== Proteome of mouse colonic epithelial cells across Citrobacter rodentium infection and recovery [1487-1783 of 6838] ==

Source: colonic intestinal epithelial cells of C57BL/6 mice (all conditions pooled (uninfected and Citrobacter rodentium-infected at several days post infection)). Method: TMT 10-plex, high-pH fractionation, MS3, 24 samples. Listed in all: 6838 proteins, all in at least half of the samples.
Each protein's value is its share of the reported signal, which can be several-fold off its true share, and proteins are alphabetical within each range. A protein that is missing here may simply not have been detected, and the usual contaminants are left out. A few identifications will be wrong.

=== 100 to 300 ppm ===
Abhd14b
Acad10
Acap2
Acbd5
Acot8
Acot9
Acsf3
Adnp
Ago2
Ahcyl2
Ahsg
Aldh16a1
Anks4b
Arf6
Arhgap21
Arih1
Armc10
Asl
Atox1
Atp5me
Atp6v0a1
Atp6v1h
Atp8a1
Atrx
B2m
B3galt5
B4galnt1
Bcl2l13
Birc6
Blvra
Bub3
Camk2d
Casp3
Casz1
Ccdc186
Ccdc6
Ccdc93
Cdv3
Ceacam20
Cep170b
Chp1
Cisd2
Cldn3
Cnbp
Cnp
Cnpy3
Cog1
Cog4
Cog7
Cops4
Coq5
Coq9
Cps1
Cpsf1
Cr1l
Cracd
Creld2
Cryl1
Cth
Ctsa
Ctsc
Daam1
Dag1
Dap3
Dhcr7
Dhrs1
Dhrs11
Dnaja3
Dnajb12
Dop1b
Duoxa2
Dync1i2
Eif3d
Eif3g
Eloa
Emc8
Epb41l1
Eps15
Erbb3
Esd
Ewsr1
Exoc3
Exoc7
Fabp6
Farp2
Fmr1
G3bp2
Galnt1
Gfm2
Gigyf2
Gipc2
Glrx5
Gltp
Glyr1
Gna11
Gns
Golga1
Gorasp2
Gpatch8
Grn
Gspt1
Hars2
Hectd3
Hexa
Hmgb3
Hmgcs1
Hnrnpa0
Hnrnpdl
Hook2
Hprt1
Htatsf1
Htt
Ifi27l2b
Impa1
Ints1
Itm2b
Jak1
Kgd4
Kif2a
Klk1
Larp4b
Ldah
Lemd2
Lemd3
Lpcat3
Lrrfip2
Lss
Lypla1
Man2b1
Map7
Mavs
Mcm6
Mfn1
Mfn2
Mmaa
Mpp7
Mrpl1
Mrpl40
Mrpl58
Mrps30
Mrps35
Mrps5
Mrps9
Msh6
Mtif2
Mtm1
Mtx2
Mydgf
Naa15
Naxd
Ncln
Ncstn
Ndufaf1
Ndufb5
Ndufb8
Nit2
Nlrx1
Nme1
Nmt1
Nos2
Nostrin
Nqo1
Nup160
Nxf1
Ociad1
Ocln
Oplah
Os9
Pafah1b1
Pafah1b3
Pafah2
Pdap1
Pex14
Pgm3
Phgdh
Pi4ka
Plbd1
Plgrkt
Pls3
Plscr1
Pnpla6
Poldip3
Pon3
Ppm1b
Ppp1r10
Ppp5c
Prp4k
Psmb10
Psmb8
Psmd5
Psmd8
Psme3
Ptk2b
Ptma
Ptms
Ptpn1
Ptpn6
Ptprk
Ptrh2
Pura
Pycr3
Qrsl1
Rab11fip1
Rab25
Rab27b
Rab3gap1
Ralb
Ranbp1
Rbbp4
Rbm17
Rbm47
Rhpn2
Rnf40
Rps20
Rps23
Rps24
S100a11
S100a13
S100a14
S100a8
Sbds
Scarb2
Sco1
Sdc1
Sdf2l1
Sec13
Sepsecs
Septin2
Septin5
Serhl
Serpinc1
Sfxn3
Sgta
Sipa1l3
Slc25a10
Slc33a1
Slc38a10
Smu1
Snrpd2
Snx2
Sord
Spg7
Spint1
Ssrp1
St3gal6
Stam2
Stoml2
Stt3b
Stub1
Stxbp3
Sun1
Syk
Synj2bp
Synrg
Tapbp
Tardbp
Tbl2
Tbrg4
Tcea1
Tecr
Thoc1
Thyn1
Timm13
Timm50
Tm9sf1
Tmed2
Tmed5
Tmem109
Tmpo
Tomm40
Tor1aip2
Tpd52l2
Tprn
Trim2
Trp53i11
Trpm4
Twf1
Txlna
Txn2
Txnl1
U2af2
Ube2m
Ufsp2
Uqcr10
Usp4
Usp47
Vat1
Vbp1
Vps53
Wasf2
Washc2
Xrcc6
Ywhag
Yy1
Zc3h4
Zw10
Zyx